# Polar metabolites of whole zebrafish larvae (vehicle controls), negative-ion LC-MS

Whole zebrafish larvae were pooled five to a vial and extracted for small polar metabolites. They are the vehicle-control arm of an exposure test of DEHP, a phthalate plasticizer suspected of promoting fat gain, so they spent 96 hours in water containing only the DMSO solvent. The larvae were not fed. Extracts were run by reversed-phase LC-MS in negative ion mode.

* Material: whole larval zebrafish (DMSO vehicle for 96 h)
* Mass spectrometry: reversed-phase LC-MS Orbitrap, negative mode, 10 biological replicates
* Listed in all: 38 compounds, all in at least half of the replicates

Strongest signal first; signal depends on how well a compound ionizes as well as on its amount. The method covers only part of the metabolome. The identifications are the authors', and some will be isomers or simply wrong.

Rank	Metabolite
1	Malic acid
2	Glutamic acid
3	Glyceraldehyde or Lactic acid
4	Uric acid
5	Taurine
6	Glutamine
7	N-Acetylaspartic acid
8	Carnitine
9	Aspartic acid
10	Creatine
11	Glucose or Fructose
12	Hypoxanthine
13	Ascorbic acid
14	Tryptophan
15	Guanine
16	Pyroglutamic acid
17	Hexose
18	2-Phosphoglyceric acid
19	Sarcosine or beta-Alanine
20	Glycerol 2-phosphate or Glycerol 3-phosphate
21	Threonine or Homoserine
22	Tyrosine
23	N-Acetylneuraminic acid
24	Glucuronic acid or Glucuronolactone or Galacturonic acid
25	3-Methyladipic acid
26	Uridine
27	Xanthine
28	Succinic acid
29	Dihydroxyacetone phosphate
30	Uracil
31	Disaccharide
32	Glucaric acid
33	Citric acid
34	Fumaric acid
35	Glyceraldehyde
36	4-Hydroxybenzaldehyde
37	Citramalic acid
38	3-Hydroxy-3-methylglutaric acid

Malic acid ranks first and glutamic acid second, followed by glyceraldehyde or lactic acid, uric acid and taurine. Other central carbon intermediates, namely 2-phosphoglycerate, dihydroxyacetone phosphate, succinate, citrate and fumarate, are detected lower down, alongside glutamine and aspartate. Among purines, uric acid and hypoxanthine rank high, and guanine and xanthine are also detected. Some entries cover isomers this method cannot tell apart, such as glyceraldehyde versus lactic acid, or sarcosine versus beta-alanine.